# Left ventricular proteome of guinea pigs with aortic constriction plus isoproterenol heart failure versus sham [1-290 of 872]

Heart failure was induced in guinea pigs by constricting the ascending aorta, which imposes a pressure overload on the left ventricle, together with daily one-hour infusions of isoproterenol, a β-adrenergic agonist that mimics chronic sympathetic stimulation. Left ventricular free wall from these animals was compared with that of sham-operated controls using isobaric-tag proteomics.

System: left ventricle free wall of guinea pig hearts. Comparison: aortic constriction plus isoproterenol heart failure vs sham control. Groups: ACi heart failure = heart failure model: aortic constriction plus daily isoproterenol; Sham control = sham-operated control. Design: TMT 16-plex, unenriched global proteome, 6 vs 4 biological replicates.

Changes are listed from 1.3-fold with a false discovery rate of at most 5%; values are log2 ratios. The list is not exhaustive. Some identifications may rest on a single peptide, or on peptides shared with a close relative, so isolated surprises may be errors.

Of 4895 proteins compared, 500 were higher and 372 lower in “ACi heart failure” than in “Sham control”.

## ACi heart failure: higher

| Gene | Accession | Description | Log2 ratio |
| --- | --- | --- | --- |
| Mustn1 | XP_005008324.1 | musculoskeletal embryonic nuclear protein 1 | +2.5 |
| S100a9 | XP_003478965.1 | protein S100-A9 | +1.9 |
| SERPINA1 | XP_003462706.2 | putative alpha-1-antitrypsin-related protein | +1.9 |
| S100a1 | XP_003475599.1 | protein S100-A1 | +1.8 |
| Nrap | XP_013013850.1 | nebulin-related-anchoring protein isoform X1 | +1.7 |
| SAA1 | XP_003465776.1 | serum amyloid A-3 protein-like | +1.7 |
| XIRP2 | XP_012998094.1 | xin actin-binding repeat-containing protein 2 | +1.7 |
| Vamp5 | XP_013006974.1 | vesicle-associated membrane protein 5 isoform X1 | +1.7 |
| Ankrd1 | XP_003462407.1 | ankyrin repeat domain-containing protein 1 | +1.6 |
| Prkcq | XP_003473466.1 | protein kinase C theta type | +1.5 |
| Fhl1 | XP_003464761.1 | four and a half LIM domains protein 1 isoform X3 | +1.5 |
| Ltf | XP_003476935.2 | lactotransferrin | +1.5 |
| Gramd2b | XP_012996554.1 | GRAM domain-containing protein 2B isoform X1 | +1.4 |
| Neb | XP_023416857.1 | nebulin | +1.4 |
| Atp1a2 | XP_003466610.1 | sodium/potassium-transporting ATPase subunit alpha-2 | +1.3 |
| Rida | XP_005008286.1 | 2-iminobutanoate/2-iminopropanoate deaminase isoform X1 | +1.3 |
| Ltbp2 | XP_013010742.1 | latent-transforming growth factor beta-binding protein 2 isoform X1 | +1.3 |
| Hk2 | XP_003469014.1 | hexokinase-2 | +1.3 |
| Tnc | XP_012998380.1 | tenascin isoform X1 | +1.3 |
| Cilp | XP_013000923.1 | cartilage intermediate layer protein 1 isoform X1 | +1.3 |
| Vwf | XP_013000551.1 | von Willebrand factor isoform X1 | +1.2 |
| Lgals3 | XP_003471888.1 | galectin-3 | +1.2 |
| Hp | XP_013010359.1 | haptoglobin | +1.2 |
| Krt18 | XP_003476319.1 | keratin, type I cytoskeletal 18 | +1.2 |
| CAMP | XP_023416170.1 | 15 kDa protein B-like | +1.2 |
| Wdr78 | XP_012998627.2 | WD repeat-containing protein 78 isoform X2 | +1.2 |
| S100a8 | XP_003478966.1 | protein S100-A8 | +1.2 |
| Dysf | XP_023420553.1 | dysferlin isoform X1 | +1.2 |
| Plvap | XP_003464240.2 | plasmalemma vesicle-associated protein | +1.2 |
| Bgn | XP_003462210.1 | biglycan | +1.1 |
| H1-1 | XP_003468830.1 | histone H1.1 | +1.1 |
| Vcan | XP_003479515.1 | versican core protein | +1.1 |
| Igfbp7 | XP_003471728.1 | insulin-like growth factor-binding protein 7 | +1.1 |
| Cnn1 | XP_013005406.1 | calponin-1 | +1.1 |
| Ndufa4l2 | XP_003476207.1 | NADH dehydrogenase [ubiquinone] 1 alpha subcomplex subunit 4-like 2 | +1.1 |
| Ankrd2 | XP_005008106.2 | ankyrin repeat domain-containing protein 2 isoform X1 | +1.1 |
| H1-3 | XP_003468851.1 | histone H1.3 | +1.0 |
| Dnajb5 | XP_013009022.1 | dnaJ homolog subfamily B member 5 | +1.0 |
| Ltbp1 | XP_013011339.1 | latent-transforming growth factor beta-binding protein 1 isoform X1 | +1.0 |
| Dapk3 | XP_003461086.1 | death-associated protein kinase 3 | +1.0 |
| Vrk1 | XP_023417801.1 | serine/threonine-protein kinase VRK1 isoform X3 | +1.0 |
| Flnc | XP_013013800.1 | filamin-C isoform X1 | +1.0 |
| Ddx21 | XP_005005365.1 | nucleolar RNA helicase 2 | +1.0 |
| Rsl1d1 | XP_003478212.1 | ribosomal L1 domain-containing protein 1 | +1.0 |
| Itih3 | XP_012999533.1 | inter-alpha-trypsin inhibitor heavy chain H3 isoform X1 | +1.0 |
| Rras2 | XP_023419041.1 | ras-related protein R-Ras2 | +0.9 |
| Nes | XP_003475442.1 | nestin | +0.9 |
| XIRP1 | XP_023418359.1 | xin actin-binding repeat-containing protein 1 | +0.9 |
| Postn | XP_012996364.2 | periostin | +0.9 |
| Fkbp11 | XP_003475867.1 | peptidyl-prolyl cis-trans isomerase FKBP11 | +0.9 |
| GUCY2C | P70106 | Guanylyl cyclase C | +0.9 |
| Top1 | XP_003467804.2 | DNA topoisomerase 1 | +0.9 |
| Mboat7 | XP_003465506.1 | lysophospholipid acyltransferase 7 | +0.9 |
| H1-2 | XP_003468838.1 | histone H1.2 | +0.9 |
| Eogt | XP_013011965.1 | EGF domain-specific O-linked N-acetylglucosamine transferase isoform X1 | +0.9 |
| Lmf2 | XP_003461612.1 | lipase maturation factor 2 | +0.9 |
| Baz1b | XP_023420890.1 | tyrosine-protein kinase BAZ1B | +0.9 |
| Upp1 | XP_003465871.2 | uridine phosphorylase 1 isoform X1 | +0.9 |
| Rtn1 | XP_013010779.1 | reticulon-1 isoform X1 | +0.9 |
| Nop2 | XP_013000594.1 | probable 28S rRNA (cytosine(4447)-C(5))-methyltransferase isoform X1 | +0.9 |
| Lgals3bp | XP_003464931.2 | galectin-3-binding protein | +0.8 |
| Lmod1 | XP_003474886.1 | leiomodin-1 | +0.8 |
| Pea15 | XP_003466613.1 | astrocytic phosphoprotein PEA-15 | +0.8 |
| S100a4 | XP_003475596.2 | protein S100-A4 | +0.8 |
| Mybbp1a | XP_013007575.1 | myb-binding protein 1A | +0.8 |
| Phip | XP_012997051.1 | PH-interacting protein | +0.8 |
| Gpat3 | XP_003469448.1 | glycerol-3-phosphate acyltransferase 3 | +0.8 |
| Ctgf | XP_003468510.2 | connective tissue growth factor | +0.8 |
| Bmp2k | XP_003477715.1 | BMP-2-inducible protein kinase | +0.8 |
| Rrs1 | XP_003479992.1 | ribosome biogenesis regulatory protein homolog | +0.8 |
| Inpp5f | XP_012998836.1 | phosphatidylinositide phosphatase SAC2 | +0.8 |
| Aebp1 | XP_013003683.1 | adipocyte enhancer-binding protein 1 isoform X1 | +0.8 |
| Csnk1e | XP_005003901.2 | casein kinase I isoform X1 | +0.8 |
| Sec62 | XP_023418026.1 | translocation protein SEC62 isoform X2 | +0.8 |
| Ccdc180 | XP_023421292.1 | coiled-coil domain-containing protein 180 | +0.8 |
| Sh3pxd2b | XP_023422211.1 | SH3 and PX domain-containing protein 2B isoform X1 | +0.8 |
| Tcap | XP_003466971.1 | telethonin | +0.8 |
| Pds5b | XP_003477318.1 | sister chromatid cohesion protein PDS5 homolog B | +0.8 |
| Mtus2 | XP_003477459.1 | microtubule-associated tumor suppressor candidate 2 isoform X1 | +0.8 |
| Sorbs2 | XP_013007101.1 | sorbin and SH3 domain-containing protein 2 | +0.8 |
| Lbp | XP_003467699.1 | lipopolysaccharide-binding protein | +0.8 |
| Map1a | XP_005006300.1 | microtubule-associated protein 1A | +0.8 |
| Fxyd5 | XP_023419454.1 | FXYD domain-containing ion transport regulator 5 isoform X1 | +0.8 |
| Rhot2 | XP_003478468.2 | mitochondrial Rho GTPase 2 isoform X1 | +0.8 |
| Flt1 | XP_003477305.2 | vascular endothelial growth factor receptor 1 isoform X1 | +0.8 |
| Slc16a3 | XP_003464877.1 | monocarboxylate transporter 4 | +0.8 |
| Thbs1 | XP_013014293.1 | thrombospondin-1 | +0.8 |
| Ppp1r12b | XP_005005961.1 | protein phosphatase 1 regulatory subunit 12B isoform X9 | +0.8 |
| Mcm5 | XP_003462366.1 | DNA replication licensing factor MCM5 isoform X1 | +0.8 |
| Bcar1 | XP_003472157.2 | breast cancer anti-estrogen resistance protein 1 | +0.8 |
| Smarca4 | XP_003461287.1 | transcription activator BRG1 | +0.8 |
| Des | XP_003464043.1 | desmin | +0.8 |
| Stau1 | XP_013005858.1 | double-stranded RNA-binding protein Staufen homolog 1 | +0.8 |
| Fbn1 | XP_003471907.1 | fibrillin-1 isoform X1 | +0.8 |
| Myh9 | XP_003470507.1 | myosin-9 | +0.8 |
| Col12a1 | XP_003477950.2 | collagen alpha-1(XII) chain isoform X2 | +0.8 |
| Ralgapb | XP_005002826.2 | ral GTPase-activating protein subunit beta isoform X1 | +0.7 |
| Soat1 | XP_005008524.1 | sterol O-acyltransferase 1 | +0.7 |
| Ftsj3 | XP_003465974.1 | pre-rRNA processing protein FTSJ3 | +0.7 |
| Col8a1 | XP_023420625.1 | collagen alpha-1(VIII) chain | +0.7 |
| Gls | XP_023416851.1 | glutaminase kidney isoform, mitochondrial | +0.7 |
| Arhgap23 | XP_005002467.2 | rho GTPase-activating protein 23 | +0.7 |
| C4bpa | XP_013013262.1 | C4b-binding protein alpha chain isoform X1 | +0.7 |
| Grhl3 | XP_003471173.3 | grainyhead-like protein 3 homolog | +0.7 |
| Dab2ip | XP_005004103.1 | disabled homolog 2-interacting protein isoform X1 | +0.7 |
| Micall1 | XP_003470529.1 | MICAL-like protein 1 isoform X1 | +0.7 |
| Fmnl3 | XP_003475845.1 | formin-like protein 3 isoform X1 | +0.7 |
| Arl6ip1 | XP_003477833.1 | ADP-ribosylation factor-like protein 6-interacting protein 1 | +0.7 |
| Cd44 | XP_013001409.1 | CD44 antigen isoform X8 | +0.7 |
| Actn1 | XP_003472424.1 | alpha-actinin-1 isoform X1 | +0.7 |
| Lemd3 | XP_005008556.1 | inner nuclear membrane protein Man1 | +0.7 |
| Rps6ka1 | XP_003471347.1 | ribosomal protein S6 kinase alpha-1 isoform X1 | +0.7 |
| Rpl22l1 | XP_003463581.2 | 60S ribosomal protein L22-like 1 | +0.7 |
| Nat10 | XP_003463889.1 | RNA cytidine acetyltransferase isoform X1 | +0.7 |
| Csrp2 | XP_003476002.1 | cysteine and glycine-rich protein 2 | +0.7 |
| Ptprc | XP_013013472.1 | receptor-type tyrosine-protein phosphatase C isoform X1 | +0.7 |
| Hmgn1 | XP_005001072.1 | non-histone chromosomal protein HMG-14 | +0.7 |
| Gprc5a | XP_013008658.1 | retinoic acid-induced protein 3 | +0.7 |
| MYO3B | XP_023416800.1 | myosin-IIIb-like | +0.7 |
| H1-5 | XP_005000688.1 | histone H1.5 | +0.7 |
| Slc25a14 | XP_005000152.1 | brain mitochondrial carrier protein 1 isoform X1 | +0.7 |
| Crtap | XP_003473446.2 | cartilage-associated protein isoform X1 | +0.7 |
| Nop58 | XP_023422798.1 | nucleolar protein 58 | +0.7 |
| Gpat4 | XP_003464666.1 | glycerol-3-phosphate acyltransferase 4 | +0.7 |
| Rab13 | XP_003475416.1 | ras-related protein Rab-13 isoform X1 | +0.7 |
| Prpf3 | XP_003478959.1 | U4/U6 small nuclear ribonucleoprotein Prp3 isoform X1 | +0.7 |
| Ugdh | XP_003471673.1 | UDP-glucose 6-dehydrogenase | +0.7 |
| Ctnna1 | XP_003477455.1 | catenin alpha-1 | +0.7 |
| Nifk | XP_003478796.1 | MKI67 FHA domain-interacting nucleolar phosphoprotein | +0.7 |
| Ano10 | XP_013015815.1 | anoctamin-10 isoform X1 | +0.7 |
| URG4 | XP_003462465.1 | interferon-induced very large GTPase 1-like | +0.7 |
| Ckap4 | XP_013011348.1 | cytoskeleton-associated protein 4 | +0.7 |
| Gsdme | XP_005002891.1 | gasdermin-E isoform X1 | +0.7 |
| Diaph2 | XP_013009106.1 | protein diaphanous homolog 2 | +0.7 |
| Stat3 | XP_005002509.1 | signal transducer and activator of transcription 3 isoform X2 | +0.7 |
| Cars | XP_003468383.1 | cysteine--tRNA ligase, cytoplasmic isoform X1 | +0.7 |
| Cobl | XP_023417994.1 | protein cordon-bleu | +0.7 |
| Mob3c | XP_003462528.1 | MOB kinase activator 3C | +0.7 |
| Acox3 | XP_004999940.1 | peroxisomal acyl-coenzyme A oxidase 3 | +0.7 |
| Samd9l | XP_023423081.1 | sterile alpha motif domain-containing protein 9-like | +0.7 |
| Stx2 | XP_003461210.2 | syntaxin-2 isoform X1 | +0.7 |
| Cfap44 | XP_003469323.1 | cilia- and flagella-associated protein 44 | +0.7 |
| Pde2a | XP_013000800.1 | cGMP-dependent 3',5'-cyclic phosphodiesterase isoform X1 | +0.7 |
| Bicdl1 | XP_023416672.1 | BICD family-like cargo adapter 1 | +0.7 |
| Iqgap2 | XP_003470284.2 | ras GTPase-activating-like protein IQGAP2 isoform X1 | +0.7 |

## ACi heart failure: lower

| Gene | Protein id | Protein | Log2 ratio |
| --- | --- | --- | --- |
| Sncb | XP_003473281.1 | beta-synuclein | -1.8 |
| Igsf1 | XP_013007851.1 | immunoglobulin superfamily member 1 isoform X1 | -1.7 |
| Gpd1 | XP_013014633.1 | glycerol-3-phosphate dehydrogenase | -1.7 |
| Nudt4 | XP_013014847.1 | diphosphoinositol polyphosphate phosphohydrolase 2 isoform X1 | -1.6 |
| Myh6 | XP_003474534.1 | myosin-6 | -1.5 |
| Diras2 | XP_004999924.1 | GTP-binding protein Di-Ras2 | -1.2 |
| Ttr | XP_003474061.4 | transthyretin | -1.2 |
| Abat | XP_003477790.1 | 4-aminobutyrate aminotransferase, mitochondrial | -1.2 |
| COA4 | XP_005000787.1 | cytochrome c oxidase assembly factor 4 homolog, mitochondrial | -1.2 |
| Pcbd1 | XP_003473642.2 | pterin-4-alpha-carbinolamine dehydratase | -1.2 |
| Rbp4 | XP_005008550.2 | retinol-binding protein 4 | -1.1 |
| Kmt2d | XP_013014576.1 | histone-lysine N-methyltransferase 2D isoform X1 | -1.1 |
| Trim55 | XP_012999574.1 | tripartite motif-containing protein 55 isoform X3 | -1.1 |
| Adhfe1 | XP_023417420.1 | hydroxyacid-oxoacid transhydrogenase, mitochondrial isoform X1 | -1.0 |
| Tppp | XP_003462148.1 | tubulin polymerization-promoting protein | -1.0 |
| CES1 | XP_003477592.1 | liver carboxylesterase 1-like | -1.0 |
| Det1 | XP_013014434.1 | DET1 homolog isoform X1 | -1.0 |
| Fhl2 | XP_003471653.2 | four and a half LIM domains protein 2 isoform X1 | -1.0 |
| Gas6 | XP_003477604.1 | growth arrest-specific protein 6 isoform X1 | -0.9 |
| Gpt | XP_005000958.1 | alanine aminotransferase 1 | -0.9 |
| ADIF1 | XP_003477445.1 | complement C1q and tumor necrosis factor-related protein 9A isoform X1 | -0.9 |
| LOC100733140 | XP_003472266.1 | retinal dehydrogenase 1 | -0.9 |
| Lsm5 | XP_013007959.1 | U6 snRNA-associated Sm-like protein LSm5 isoform X1 | -0.9 |
| Dbh | XP_003473049.2 | dopamine beta-hydroxylase | -0.9 |
| Hrg | XP_003476982.2 | histidine-rich glycoprotein | -0.9 |
| Dpysl5 | XP_013011391.1 | dihydropyrimidinase-related protein 5 | -0.9 |
| Tpk1 | XP_013014399.1 | thiamin pyrophosphokinase 1 isoform X1 | -0.8 |
| MDP1 | XP_003474467.1 | magnesium-dependent phosphatase 1-like | -0.8 |
| Sh3rf2 | XP_012996299.1 | putative E3 ubiquitin-protein ligase SH3RF2 | -0.8 |
| Manba | XP_013006030.1 | beta-mannosidase | -0.8 |
| Aldh1l1 | XP_003473481.1 | cytosolic 10-formyltetrahydrofolate dehydrogenase | -0.8 |
| Spp1 | XP_023420700.1 | osteopontin | -0.8 |
| Ttc38 | XP_003461993.1 | tetratricopeptide repeat protein 38 | -0.8 |
| Thap4 | XP_003474603.1 | THAP domain-containing protein 4 isoform X1 | -0.8 |
| Rps6ka5 | XP_003472522.1 | ribosomal protein S6 kinase alpha-5 isoform X1 | -0.8 |
| Hyi | XP_003462574.1 | putative hydroxypyruvate isomerase isoform X1 | -0.8 |
| Dpy30 | XP_003473065.1 | protein dpy-30 homolog | -0.8 |
| Akr1b10 | XP_003475593.1 | aldo-keto reductase family 1 member B10 | -0.8 |
| Cryl1 | XP_003477281.2 | lambda-crystallin homolog | -0.8 |
| Spag7 | XP_003466344.1 | sperm-associated antigen 7 | -0.8 |
| A1bg | XP_003467352.2 | alpha-1B-glycoprotein | -0.8 |
| Serpina6 | XP_012999840.2 | corticosteroid-binding globulin | -0.8 |
| Mylk3 | XP_003469404.1 | myosin light chain kinase 3 isoform X3 | -0.8 |
| Syn2 | XP_003462785.1 | synapsin-2 | -0.8 |
| AHSG | O70159 | Alpha-2-HS-glycoprotein | -0.8 |
| Hint3 | XP_023417234.1 | histidine triad nucleotide-binding protein 3 isoform X1 | -0.8 |
| Sncg | XP_003466188.2 | gamma-synuclein | -0.8 |
| Olfml3 | XP_003479297.1 | olfactomedin-like protein 3 | -0.8 |
| Ppp1r3b | XP_012999814.1 | protein phosphatase 1 regulatory subunit 3B | -0.8 |
| Snca | XP_005002719.1 | alpha-synuclein | -0.8 |
| Ca14 | XP_012998483.1 | carbonic anhydrase 14 isoform X1 | -0.7 |
| Ppip5k2 | XP_003463590.3 | inositol hexakisphosphate and diphosphoinositol-pentakisphosphate kinase 2 | -0.7 |
| Akr1b1 | XP_003467923.1 | aldose reductase | -0.7 |
| Enosf1 | XP_003474167.1 | mitochondrial enolase superfamily member 1 isoform X1 | -0.7 |
| Dpp4 | XP_012997848.1 | dipeptidyl peptidase 4 isoform X1 | -0.7 |
| Th | XP_003468387.1 | tyrosine 3-monooxygenase | -0.7 |
| Olfml1 | XP_003462512.1 | olfactomedin-like protein 1 | -0.7 |
| Gap43 | XP_013007165.1 | neuromodulin, partial | -0.7 |
| Fam210b | XP_003463697.1 | protein FAM210B, mitochondrial | -0.7 |
| Dmgdh | XP_013002071.1 | dimethylglycine dehydrogenase, mitochondrial isoform X1 | -0.7 |
| Pomt1 | XP_013008932.1 | protein O-mannosyl-transferase 1 isoform X1 | -0.7 |
| Art3 | XP_012996966.1 | ecto-ADP-ribosyltransferase 3 isoform X2 | -0.7 |
| Slc26a6 | NP_001233592.1 | solute carrier family 26 member 6 | -0.7 |
| Cxadr | XP_023420667.1 | coxsackievirus and adenovirus receptor | -0.7 |
| Tomm6 | XP_003473917.1 | mitochondrial import receptor subunit TOM6 homolog | -0.7 |
| Adssl1 | XP_005000617.1 | adenylosuccinate synthetase isozyme 1 isoform X1 | -0.7 |
| Ddt | XP_003477795.1 | D-dopachrome decarboxylase | -0.7 |
| Prkar1a | XP_005001707.1 | cAMP-dependent protein kinase type I-alpha regulatory subunit | -0.7 |
| Tiam2 | XP_023420328.1 | T-lymphoma invasion and metastasis-inducing protein 2 isoform X1 | -0.7 |
| Morc3 | XP_003463988.2 | MORC family CW-type zinc finger protein 3 isoform X1 | -0.7 |
| Acss1 | XP_003476411.1 | acetyl-coenzyme A synthetase 2-like, mitochondrial | -0.7 |
| Ckm | XP_003464625.1 | creatine kinase M-type | -0.7 |
| Kng1 | XP_013015827.1 | kininogen-1 isoform X1 | -0.7 |
| Txlnb | XP_013003444.1 | beta-taxilin | -0.6 |
| Me2 | XP_023422587.1 | NAD-dependent malic enzyme, mitochondrial isoform X1 | -0.6 |
| Ppm1e | XP_003469494.1 | protein phosphatase 1E | -0.6 |
| Camk1 | XP_005001154.1 | calcium/calmodulin-dependent protein kinase type 1 isoform X3 | -0.6 |
| Isoc2 | XP_013003176.1 | isochorismatase domain-containing protein 2 isoform X1 | -0.6 |
| Akr1a1 | XP_003462543.1 | alcohol dehydrogenase | -0.6 |
| Ndufc1 | XP_003476855.1 | NADH dehydrogenase [ubiquinone] 1 subunit C1, mitochondrial | -0.6 |
| Sirt5 | XP_003468793.1 | NAD-dependent protein deacylase sirtuin-5, mitochondrial | -0.6 |
| SHD | XP_003461095.1 | SH2 domain-containing adapter protein D | -0.6 |
| Nampt | XP_023420874.1 | nicotinamide phosphoribosyltransferase, partial | -0.6 |
| Hint2 | XP_003470911.1 | histidine triad nucleotide-binding protein 2, mitochondrial | -0.6 |
| F2 | XP_013002919.1 | prothrombin isoform X1 | -0.6 |
| Slc35g2 | XP_003476785.1 | solute carrier family 35 member G2 | -0.6 |
| Fank1 | XP_003479662.1 | fibronectin type 3 and ankyrin repeat domains protein 1 | -0.6 |
| Lsm1 | XP_003462927.1 | U6 snRNA-associated Sm-like protein LSm1 | -0.6 |
| Epdr1 | XP_003470134.1 | mammalian ependymin-related protein 1 | -0.6 |
| Mettl26 | XP_003478466.1 | methyltransferase-like 26 | -0.6 |
| Bphl | XP_003468834.1 | valacyclovir hydrolase isoform X2 | -0.6 |
| Lrrc20 | XP_003473780.1 | leucine-rich repeat-containing protein 20 | -0.6 |
| Usp28 | XP_013010990.1 | ubiquitin carboxyl-terminal hydrolase 28 isoform X9 | -0.6 |
| Khk | XP_023422089.1 | ketohexokinase isoform X3 | -0.6 |
| Enam | XP_003467585.2 | enamelin | -0.6 |
| Cavin2 | XP_003478824.1 | caveolae-associated protein 2 | -0.6 |
| Ptges3l | XP_013005148.1 | putative protein PTGES3L | -0.6 |
| Cetn2 | XP_023420500.1 | centrin-2 isoform X1 | -0.6 |
| Pln | XP_012998838.1 | cardiac phospholamban | -0.6 |
| Bola3 | XP_013007014.1 | bolA-like protein 3 isoform X2 | -0.6 |
| Alb | XP_005002728.1 | serum albumin isoform X1 | -0.6 |
| Sync | XP_013009473.1 | syncoilin isoform X1 | -0.6 |
| Cbwd2 | XP_003472319.1 | COBW domain-containing protein 2 isoform X1 | -0.6 |
| Asrgl1 | XP_023420087.1 | isoaspartyl peptidase/L-asparaginase isoform X1 | -0.6 |
| Gnao1 | XP_003472017.2 | guanine nucleotide-binding protein G(o) subunit alpha | -0.6 |
| Ak1 | XP_023421221.1 | adenylate kinase isoenzyme 1 isoform X1 | -0.6 |
| COX19 | XP_003469980.1 | cytochrome c oxidase assembly protein COX19 | -0.6 |
| Hebp2 | XP_013003471.1 | heme-binding protein 2 | -0.6 |
| Zbtb21 | XP_005001060.1 | zinc finger and BTB domain-containing protein 21 isoform X1 | -0.6 |
| Rab3a | XP_003465141.1 | ras-related protein Rab-3A | -0.6 |
| Nudt13 | XP_003473832.1 | nucleoside diphosphate-linked moiety X motif 13 | -0.6 |
| Sugct | XP_013008163.1 | succinate--hydroxymethylglutarate CoA-transferase | -0.6 |
| Selenbp1 | XP_003478942.2 | selenium-binding protein 1 | -0.6 |
| Fam92a | XP_003480004.1 | protein FAM92A | -0.6 |
| Ppp1r1b | XP_003467123.1 | protein phosphatase 1 regulatory subunit 1B isoform X1 | -0.6 |
| Rgs10 | XP_003479355.1 | regulator of G-protein signaling 10 isoform X1 | -0.6 |
| Cpt1b | XP_003461607.1 | carnitine O-palmitoyltransferase 1, muscle isoform | -0.6 |
| Trpt1 | XP_003468459.1 | tRNA 2'-phosphotransferase 1 isoform X1 | -0.6 |
| Cuta | XP_005005492.1 | protein CutA isoform X1 | -0.6 |
| Fggy | XP_013001676.1 | FGGY carbohydrate kinase domain-containing protein isoform X1 | -0.6 |
| Scrn3 | XP_003478638.1 | secernin-3 | -0.6 |
| LOC100732718 | XP_003462534.1 | cytochrome b-c1 complex subunit 6, mitochondrial | -0.6 |
| Ank1 | XP_013002276.1 | ankyrin-1 isoform X5 | -0.6 |
| Crabp1 | XP_003463613.1 | cellular retinoic acid-binding protein 1 | -0.6 |
| Chdh | XP_012999539.1 | choline dehydrogenase, mitochondrial | -0.6 |
| Ppl | XP_012997386.1 | periplakin | -0.6 |
| Tsc22d4 | XP_003470020.1 | TSC22 domain family protein 4 isoform X3 | -0.6 |
| Hdgfl3 | XP_003475522.2 | hepatoma-derived growth factor-related protein 3 | -0.6 |
| Nit2 | XP_003469291.2 | omega-amidase NIT2 | -0.6 |
| Dmrta2 | XP_003463125.2 | doublesex- and mab-3-related transcription factor A2 | -0.6 |
| Cacna2d1 | XP_023420881.1 | voltage-dependent calcium channel subunit alpha-2/delta-1 isoform X2 | -0.6 |
| Lama2 | XP_013006499.1 | laminin subunit alpha-2 isoform X3 | -0.6 |
| Ldhd | XP_013010325.1 | probable D-lactate dehydrogenase, mitochondrial isoform X1 | -0.5 |
| Pdp1 | XP_023417414.1 | pyruvate dehyrogenase phosphatase catalytic subunit 1 | -0.5 |
| Ccdc141 | XP_012997762.1 | coiled-coil domain-containing protein 141 | -0.5 |
| Carnmt1 | XP_003472212.2 | carnosine N-methyltransferase | -0.5 |
| Npepl1 | XP_003462078.1 | probable aminopeptidase NPEPL1 | -0.5 |
| CUNH11orf58 | XP_013003564.1 | small acidic protein isoform X1 | -0.5 |
| Ndufaf3 | XP_013015290.1 | NADH dehydrogenase [ubiquinone] 1 alpha subcomplex assembly factor 3 isoform X1 | -0.5 |
| Sdr39u1 | XP_003474405.1 | epimerase family protein SDR39U1 | -0.5 |
| Mtr | XP_003473429.1 | methionine synthase | -0.5 |
| Dhrs4 | XP_003474515.1 | dehydrogenase/reductase SDR family member 4 | -0.5 |
| Phpt1 | XP_003473156.1 | 14 kDa phosphohistidine phosphatase isoform X1 | -0.5 |
| Cpb2 | XP_012996678.1 | carboxypeptidase B2 | -0.5 |
| Pqbp1 | XP_003462610.1 | polyglutamine-binding protein 1 | -0.5 |

Among the increases are hallmark stress-response and sarcomere-remodelling proteins such as Ankrd1, Nrap, Xirp2, Fhl1 and Mustn1, along with fibrosis-associated matrix proteins (tenascin, Cilp, Ltbp2), whereas α-myosin heavy chain (Myh6) falls, as in the classic fetal gene shift. Neutrophil and acute-phase proteins (S100-A8/A9, lactotransferrin, serum amyloid A, haptoglobin) rise while plasma carriers made by the liver (transthyretin, retinol-binding protein 4, histidine-rich glycoprotein) fall, pointing to inflammation and a systemic acute-phase response detected through blood and immune cells in the tissue. The drop in dopamine β-hydroxylase suggests fewer sympathetic nerve terminals in the failing ventricle.